# CORO1B Coronin in Gallus gallus

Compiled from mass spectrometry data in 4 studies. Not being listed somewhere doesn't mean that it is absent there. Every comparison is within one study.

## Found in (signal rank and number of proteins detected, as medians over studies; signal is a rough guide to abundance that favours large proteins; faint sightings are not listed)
brain: no. 1500 of 6300 (1 study)
embryonic fibroblasts: no. 1100 of 2300 (1 study)
liver: no. 2100 of 5300 (1 study)
DT40 cells: no. 1900 of 4100 (1 study)